Homo sapiens GPR15 (G-protein coupled receptor 15)

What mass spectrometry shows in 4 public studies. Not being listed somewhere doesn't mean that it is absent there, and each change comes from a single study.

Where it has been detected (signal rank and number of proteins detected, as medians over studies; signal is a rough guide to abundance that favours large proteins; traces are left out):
SW48 cells: rank 1600 of 3400 (1 study)

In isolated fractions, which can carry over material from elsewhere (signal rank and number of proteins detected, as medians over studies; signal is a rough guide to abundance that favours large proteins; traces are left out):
EBV B lymphoblastoid cells, cell surface: rank 380 of 2700 (1 study)

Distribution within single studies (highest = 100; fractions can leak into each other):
EBV B lymphoblastoid cells cell surface 100
CCRF-SB cells 100, COG-LL-356h cells 76, CCRF-HSB-2 cells 55, MOLT-3 cells 18, down to PEER cells 8

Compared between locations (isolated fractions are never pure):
Homo sapiens CD4+ T cells | membrane/organelle fraction vs cytosol, resting cells | 1.8× higher (n=3)
Homo sapiens cell surface | RS4;11 B-ALL cells vs EBV B lymphoblastoid cells | quantified only in EBV B cells (n=3)